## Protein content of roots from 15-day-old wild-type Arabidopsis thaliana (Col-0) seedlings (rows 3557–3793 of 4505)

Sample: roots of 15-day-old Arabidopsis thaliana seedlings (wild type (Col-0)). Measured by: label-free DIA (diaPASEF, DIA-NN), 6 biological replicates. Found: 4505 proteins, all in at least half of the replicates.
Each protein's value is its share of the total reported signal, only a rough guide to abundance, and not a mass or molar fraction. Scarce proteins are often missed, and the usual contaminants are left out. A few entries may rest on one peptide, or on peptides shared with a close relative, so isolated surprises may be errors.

  ICP55 (Intermediate cleaving peptidase 55, mitochondrial): 22 ppm
  NUP35 (Nuclear pore complex protein NUP35): 22 ppm
  psbD (Photosystem II D2 protein): 22 ppm
  At4g16800 (Probable enoyl-CoA hydratase 2, mitochondrial): 22 ppm
  CCZ1B (Vacuolar fusion protein CCZ1 homolog B): 22 ppm
  At5g56260 (Putative 4-hydroxy-4-methyl-2-oxoglutarate aldolase 3): 22 ppm
  GPAT9 (Glycerol-3-phosphate acyltransferase 9): 22 ppm
  DOT2 (SART-1 family protein DOT2): 22 ppm
  XI-H (Myosin-14): 22 ppm
  PIRL4 (Plant intracellular Ras-group-related LRR protein 4): 22 ppm
  RPS16-1 (Small ribosomal subunit protein bS16cy): 22 ppm
  SYP51 (Syntaxin-51): 22 ppm
  MNS3 (Mannosyl-oligosaccharide 1,2-alpha-mannosidase MNS3): 22 ppm
  CAMTA6 (Calmodulin-binding transcription activator 6): 22 ppm
  MUR4 (UDP-arabinose 4-epimerase 1): 22 ppm
  At5g03905 (Iron-sulfur assembly protein IscA-like 2, mitochondrial): 22 ppm
  WHY1 (Single-stranded DNA-binding protein WHY1, chloroplastic): 22 ppm
  SLAH3 (S-type anion channel SLAH3): 22 ppm
  PSBS (Photosystem II 22 kDa protein, chloroplastic): 22 ppm
  RKL1 (Probable inactive receptor kinase At1g48480): 22 ppm
  TFIIS (Transcription elongation factor TFIIS): 22 ppm
  CP31A (31 kDa ribonucleoprotein, chloroplastic): 22 ppm
  CESA8 (Cellulose synthase A catalytic subunit 8 [UDP-forming]): 22 ppm
  At5g58800 (Probable NAD(P)H dehydrogenase (quinone) FQR1-like 3): 22 ppm
  FPGS2 (Folylpolyglutamate synthase): 22 ppm
  RABG2 (Ras-related protein RABG2): 22 ppm
  RH29 (Putative DEAD-box ATP-dependent RNA helicase 29): 22 ppm
  PUR3 (Phosphoribosylglycinamide formyltransferase, chloroplastic): 22 ppm
  ZDS1 (Zeta-carotene desaturase, chloroplastic/chromoplastic): 22 ppm
  LRR-RLK (Probable leucine-rich repeat receptor-like serine/threonine-protein kinase At3g14840): 22 ppm
  LEC (Lectin-like protein LEC): 22 ppm
  GULLO5 (L-gulonolactone oxidase 5): 22 ppm
  VPS45 (Vacuolar protein sorting-associated protein 45 homolog): 22 ppm
  MFP1 (MAR-binding filament-like protein 1): 22 ppm
  BAM2 (Beta-amylase 2, chloroplastic): 22 ppm
  RH20 (DEAD-box ATP-dependent RNA helicase 20): 22 ppm, seen in 5 of 6
  At3g28290/At3g28300 (UPF0496 protein At3g28290): 22 ppm
  TIG (Trigger factor-like protein TIG, Chloroplastic): 22 ppm
  RFS2 (Probable galactinol--sucrose galactosyltransferase 2): 22 ppm
  BSD2 (Protein BUNDLE SHEATH DEFECTIVE 2, chloroplastic): 22 ppm
  SG1 (protein SLOW GREEN 1, chloroplastic): 22 ppm
  PSRP2 (Small ribosomal subunit protein cS22): 22 ppm
  PP7 (Serine/threonine-protein phosphatase 7): 22 ppm
  At3g15360 (Thioredoxin M4, chloroplastic): 22 ppm
  CAN1 (Staphylococcal-like nuclease CAN1): 22 ppm
  EMB2768 (Tyrosine--tRNA ligase, chloroplastic/mitochondrial): 22 ppm
  OVA2 (Isoleucine--tRNA ligase, chloroplastic/mitochondrial): 22 ppm
  HMA4 (Putative cadmium/zinc-transporting ATPase HMA4): 22 ppm, seen in 5 of 6
  TPS10 (Probable alpha,alpha-trehalose-phosphate synthase [UDP-forming] 10): 22 ppm
  RGLG2 (E3 ubiquitin-protein ligase RGLG2): 22 ppm
  At1g63170/At1g12760 (E3 ubiquitin-protein ligase At1g63170): 22 ppm
  SAT3 (Serine acetyltransferase 3, mitochondrial): 22 ppm
  TYRAAT2 (Arogenate dehydrogenase 2, chloroplastic): 22 ppm
  DIR23 (Dirigent protein 23): 22 ppm
  DEX1 (Protein DEFECTIVE IN EXINE FORMATION 1): 22 ppm
  LFR (Armadillo repeat-containing protein LFR): 21 ppm
  TFCD (Tubulin-folding cofactor D): 21 ppm
  At1g78860 (EP1-like glycoprotein 4): 21 ppm
  At5g53180 (Polypyrimidine tract-binding protein homolog 2): 21 ppm
  At5g19150 (ATP-dependent (S)-NAD(P)H-hydrate dehydratase): 21 ppm
  OS9 (Protein OS-9 homolog): 21 ppm
  THI1 (Thiamine thiazole synthase, chloroplastic): 21 ppm
  SBE2.2 (1,4-alpha-glucan-branching enzyme 2-2, chloroplastic/amyloplastic): 21 ppm
  U2AF65B (Splicing factor U2af large subunit B): 21 ppm
  IPK (Isopentenyl phosphate kinase): 21 ppm
  RNR2B/RNR2A/TSO2 (Ribonucleoside-diphosphate reductase small chain B): 21 ppm
  PME24 (Putative pectinesterase/pectinesterase inhibitor 24): 21 ppm
  FTSH11 (ATP-dependent zinc metalloprotease FTSH 11, chloroplastic/mitochondrial): 21 ppm
  CP1 (Calcium-binding protein CP1): 21 ppm
  CESA6 (Cellulose synthase A catalytic subunit 6 [UDP-forming]): 21 ppm
  At4g20740 (Pentatricopeptide repeat-containing protein At4g20740): 21 ppm
  TPS9 (Probable alpha,alpha-trehalose-phosphate synthase [UDP-forming] 9): 21 ppm
  HISN7 (Bifunctional phosphatase IMPL2, chloroplastic): 21 ppm
  At2g34850 (Putative UDP-arabinose 4-epimerase 2): 21 ppm
  RPL28 (Large ribosomal subunit protein bL28c): 21 ppm
  SYP52 (Syntaxin-52): 21 ppm
  At5g56730 (Zinc protease PQQL-like): 21 ppm
  FAX1 (Protein FATTY ACID EXPORT 1, chloroplastic): 21 ppm
  ABCI17 (ABC transporter I family member 17): 21 ppm
  At3g13150 (Pentatricopeptide repeat-containing protein At3g13150): 21 ppm
  GWD2 (Alpha-glucan water dikinase 2): 21 ppm, seen in 4 of 6
  At2g47060 (Probable receptor-like protein kinase At2g47060): 21 ppm
  RRP45A (Exosome complex component RRP45A): 21 ppm
  PHOT2 (Phototropin-2): 21 ppm
  CBSCBS2 (SNF1-related protein kinase regulatory subunit gamma-1-like): 21 ppm
  At2g47250 (Probable pre-mRNA-splicing factor ATP-dependent RNA helicase DEAH3): 21 ppm
  HY5 (Transcription factor HY5): 21 ppm
  rpl14 (Large ribosomal subunit protein uL14c): 21 ppm
  RAF20 (RAF-like serine/threonine-protein kinase 20): 21 ppm
  BGLU44 (Beta-glucosidase 44): 21 ppm
  MCM4 (DNA replication licensing factor MCM4): 21 ppm, seen in 5 of 6
  RH10 (DEAD-box ATP-dependent RNA helicase 10): 21 ppm
  MPK15 (Mitogen-activated protein kinase 15): 21 ppm
  At5g09450 (Pentatricopeptide repeat-containing protein At5g09450, mitochondrial): 21 ppm
  XYN3 (Endo-1,4-beta-xylanase 3): 21 ppm
  TOL5 (TOM1-like protein 5): 21 ppm
  ALKBH10B (RNA demethylase ALKBH10B): 21 ppm
  CBL1/CBL9 (Calcineurin B-like protein 1): 20 ppm
  SAC6 (Phosphoinositide phosphatase SAC6): 20 ppm
  GATB (Glutamyl-tRNA(Gln) amidotransferase subunit B, chloroplastic/mitochondrial): 20 ppm
  FTRC (Ferredoxin-thioredoxin reductase catalytic chain, chloroplastic): 20 ppm
  DMR6 (Protein DOWNY MILDEW RESISTANCE 6): 20 ppm
  GGCT2;3 (Gamma-glutamylcyclotransferase 2-3): 20 ppm
  UGT89B1 (Flavonol 3-O-glucosyltransferase UGT89B1): 20 ppm
  KAI2 (Probable esterase KAI2): 20 ppm
  RPL4 (Large ribosomal subunit protein uL4c): 20 ppm
  SBT4.2 (Subtilisin-like protease SBT4.2): 20 ppm, seen in 4 of 6
  CRK6/CRK4 (CDPK-related kinase 6): 20 ppm
  AAE1 (Butanoate--CoA ligase AAE1): 20 ppm
  psbC (Photosystem II CP43 reaction center protein): 20 ppm
  FTSH10 (ATP-dependent zinc metalloprotease FTSH 10, mitochondrial): 20 ppm
  AAE17 (Probable acyl-activating enzyme 17, peroxisomal): 20 ppm
  CBSX2 (CBS domain-containing protein CBSX2, chloroplastic): 20 ppm
  At5g16900 (Probable LRR receptor-like serine/threonine-protein kinase At5g16900): 20 ppm
  CPSF160 (Cleavage and polyadenylation specificity factor subunit 1): 20 ppm
  SKP1B (SKP1-like protein 1B): 20 ppm
  At2g41040 (Uncharacterized methyltransferase At2g41040, chloroplastic): 20 ppm
  GLO4 (Peroxisomal (S)-2-hydroxyacid oxidase GLO4): 20 ppm
  rps11 (Small ribosomal subunit protein uS11c): 20 ppm
  NADK2 (NAD kinase 2, chloroplastic): 20 ppm
  UPF2 (Regulator of nonsense transcripts UPF2): 20 ppm
  PUX4 (Plant UBX domain-containing protein 4): 20 ppm
  At5g14050 (U3 small nucleolar RNA-associated protein 18 homolog): 20 ppm, seen in 5 of 6
  DELTA-ADR (AP-3 complex subunit delta): 20 ppm
  PDC3 (Pyruvate decarboxylase 3): 20 ppm
  ABCA7 (ABC transporter A family member 7): 20 ppm
  TMKL1 (Putative kinase-like protein TMKL1): 20 ppm
  FAP3 (Fatty-acid-binding protein 3, chloroplastic): 20 ppm
  LPP3 (Putative lipid phosphate phosphatase 3, chloroplastic): 20 ppm
  SMU1 (Suppressor of mec-8 and unc-52 protein homolog 1): 20 ppm
  OVA1 (Methionine--tRNA ligase, chloroplastic/mitochondrial): 20 ppm
  LIS (U4/U6 small nuclear ribonucleoprotein PRP4-like protein): 20 ppm
  BSK2 (Serine/threonine-protein kinase BSK2): 20 ppm
  UPF3 (Regulator of nonsense transcripts UPF3): 20 ppm
  GLYK (D-glycerate 3-kinase, chloroplastic): 20 ppm
  PFK6 (ATP-dependent 6-phosphofructokinase 6): 20 ppm
  CRRSP55 (Cysteine-rich repeat secretory protein 55): 20 ppm
  NAS2 (Nicotianamine synthase 2): 20 ppm
  POLD2 (DNA polymerase delta small subunit): 19 ppm
  PWP2 (Periodic tryptophan protein 2): 19 ppm
  ARAC11/ARAC1/ARAC6 (Rac-like GTP-binding protein ARAC11): 19 ppm
  TGA2/TGA6 (Transcription factor TGA2): 19 ppm
  RAR1 (Cysteine and histidine-rich domain-containing protein RAR1): 19 ppm
  ASK4 (SKP1-like protein 4): 19 ppm
  CAMTA3 (Calmodulin-binding transcription activator 3): 19 ppm
  At1g18250 (Thaumatin-like protein): 19 ppm
  BSK5 (Serine/threonine-protein kinase BSK5): 19 ppm
  psbB (Photosystem II CP47 reaction center protein): 19 ppm
  NDB1 (External alternative NAD(P)H-ubiquinone oxidoreductase B1, mitochondrial): 19 ppm
  CTL1 (Chitinase-like protein 1): 19 ppm
  RPL27 (Large ribosomal subunit protein bL27c): 19 ppm
  LAMP1 (Probable glutamate carboxypeptidase LAMP1): 19 ppm
  JMJ30 (Lysine-specific demethylase JMJ30): 19 ppm
  PEX11A (Peroxisomal membrane protein 11A): 19 ppm
  At5g47840 (Adenylate kinase 2, chloroplastic): 19 ppm
  At5g07830 (Heparanase-like protein 1): 19 ppm
  CRK14 (Cysteine-rich receptor-like protein kinase 14): 19 ppm
  PES (Pescadillo homolog): 19 ppm
  RRP41 (Exosome complex component RRP41 homolog): 19 ppm
  DPE1 (4-alpha-glucanotransferase DPE1, chloroplastic/amyloplastic): 19 ppm
  SBE2.1 (1,4-alpha-glucan-branching enzyme 2-1, chloroplastic/amyloplastic): 19 ppm
  CESA2 (Cellulose synthase A catalytic subunit 2 [UDP-forming]): 19 ppm
  NDT2 (Nicotinamide adenine dinucleotide transporter 2, mitochondrial): 19 ppm
  CKL13 (Casein kinase 1-like protein 13): 19 ppm
  At1g12775 (Pentatricopeptide repeat-containing protein At1g12775, mitochondrial): 19 ppm
  APY1 (Apyrase 1): 19 ppm
  CLC-B (Chloride channel protein CLC-b): 19 ppm
  ILR1 (IAA-amino acid hydrolase ILR1): 19 ppm
  KIN7K/KIN7L/KIN7C (Kinesin-like protein KIN-7K, chloroplastic): 19 ppm
  MIK2 (MDIS1-interacting receptor like kinase 2): 19 ppm
  GNTI (Alpha-1,3-mannosyl-glycoprotein 2-beta-N-acetylglucosaminyltransferase): 19 ppm
  At3g56120 (tRNA (guanine(37)-N(1))-methyltransferase 1): 19 ppm
  NUP50B (Nuclear pore complex protein NUP50B): 19 ppm
  CBSDUF2 (DUF21 domain-containing protein At4g14230): 19 ppm
  DLD (D-lactate dehydrogenase [cytochrome], mitochondrial): 19 ppm
  At4g08300 (WAT1-related protein At4g08300): 19 ppm
  C50 (Chaperone protein dnaJ 50): 19 ppm
  NAA20 (N-terminal acetyltransferase B complex catalytic subunit NAA20): 19 ppm
  RAP74 (Transcription initiation factor IIF subunit alpha): 19 ppm
  NIT4 (Bifunctional nitrilase/nitrile hydratase NIT4): 19 ppm
  HCF136 (Photosystem II stability/assembly factor HCF136, chloroplastic): 19 ppm
  COBL7 (COBRA-like protein 7): 19 ppm
  NUP96 (Nuclear pore complex protein NUP96): 19 ppm
  At1g15480 (Pentatricopeptide repeat-containing protein At1g15480, mitochondrial): 18 ppm
  PTI13 (PTI1-like tyrosine-protein kinase 3): 18 ppm
  GALAK (Galacturonokinase): 18 ppm
  SCPL42 (Serine carboxypeptidase-like 42): 18 ppm
  GCS2 (Alpha-glucosidase 2): 18 ppm
  DMP2 (Protein DMP2): 18 ppm
  TTM1 (Inorganic pyrophosphatase TTM1): 18 ppm
  MPK18 (Mitogen-activated protein kinase 18): 18 ppm
  NFS2 (Cysteine desulfurase 1, chloroplastic): 18 ppm
  LPR2 (Multicopper oxidase LPR2): 18 ppm
  HMG1 (3-hydroxy-3-methylglutaryl-coenzyme A reductase 1): 18 ppm
  SMAP1 (Small acidic protein 1): 18 ppm, seen in 5 of 6
  CYP705A22 (Cytochrome P450 705A22): 18 ppm
  PME63 (Putative pectinesterase 63): 18 ppm
  FFC (Signal recognition particle subunit SRP54, chloroplastic): 18 ppm
  KU80 (ATP-dependent DNA helicase 2 subunit KU80): 18 ppm
  NPF8.1 (Protein NRT1/ PTR FAMILY 8.1): 18 ppm
  At2g21290 (Small ribosomal subunit protein bTHXm): 18 ppm
  CPK8 (Calcium-dependent protein kinase 8): 18 ppm
  RALFL34 (Protein RALF-like 34): 18 ppm
  At3g54130 (Ataxin-3 homolog): 18 ppm
  APF1 (Aspartyl protease family protein 1): 18 ppm
  At2g02160 (Zinc finger CCCH domain-containing protein 17): 18 ppm
  AAK6 (Adenylate kinase isoenzyme 6 homolog): 18 ppm
  UBP8 (Ubiquitin carboxyl-terminal hydrolase 8): 18 ppm
  At5g44480 (Putative UDP-arabinose 4-epimerase 4): 18 ppm
  ICR2 (Interactor of constitutive active ROPs 2, chloroplastic): 18 ppm
  WNK4 (Probable serine/threonine-protein kinase WNK4): 18 ppm
  TOC132 (Translocase of chloroplast 132, chloroplastic): 18 ppm
  CSD3 (Superoxide dismutase [Cu-Zn] 3): 18 ppm
  At3g52640/At3g52650 (Nicastrin): 18 ppm
  INVA (Alkaline/neutral invertase A, mitochondrial): 18 ppm
  GRXS14 (Monothiol glutaredoxin-S14, chloroplastic): 18 ppm
  PFK4 (ATP-dependent 6-phosphofructokinase 4, chloroplastic): 18 ppm
  CP12-1 (Calvin cycle protein CP12-1, chloroplastic): 18 ppm
  RPL24 (Large ribosomal subunit protein uL24c): 18 ppm
  AMI1 (Amidase 1): 18 ppm
  NUP107 (Nuclear pore complex protein NUP107): 18 ppm
  COX11 (Cytochrome c oxidase assembly protein COX11, mitochondrial): 18 ppm
  PKL (CHD3-type chromatin-remodeling factor PICKLE): 18 ppm
  PGDH3 (D-3-phosphoglycerate dehydrogenase 3, chloroplastic): 18 ppm, seen in 4 of 6
  CDC73 (Protein CDC73 homolog): 18 ppm
  BSK6 (Serine/threonine-protein kinase BSK6): 18 ppm
  BCHB (BEACH domain-containing protein B): 18 ppm
  PILS6 (Protein PIN-LIKES 6): 18 ppm
  MAEA (Protein MAEA homolog): 18 ppm
  CYP81D11 (Cytochrome P450 81D11): 18 ppm
  AIR3 (Subtilisin-like protease SBT5.3): 18 ppm
  At5g11420 (BIIDXI-like protein At5g11420): 18 ppm
  CAR8 (Protein C2-DOMAIN ABA-RELATED 8): 18 ppm
  WDL3 (Protein WVD2-like 3): 18 ppm
  At2g42690 (Phospholipase A1-IIdelta): 18 ppm
  UTR6 (CMP-sialic acid transporter 3): 18 ppm
  RECA (DNA repair protein recA homolog 1, chloroplastic): 17 ppm